Title: Pseudomonas aeruginosa rpmJ1, Large ribosomal subunit protein bL36A [Q02T59]

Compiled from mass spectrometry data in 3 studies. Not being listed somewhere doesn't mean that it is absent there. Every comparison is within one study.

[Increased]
  Pseudomonas aeruginosa UCBPP-PA14 cells in MOPS minimal medium | nutrient-replete growth vs 48 h nitrogen starvation | 3x (n=4)

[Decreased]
  Pseudomonas aeruginosa PA14 cells grown in metal-replete chemically defined medium | 10 µM calprotectin vs untreated | 3.7x (n=5)
  Pseudomonas aeruginosa PA14 liquid cultures | 6 h vs 1 h of growth | 2.5x (n=4)
  Pseudomonas aeruginosa PA14 liquid cultures | 10 h vs 1 h of growth | 2.4x (n=4)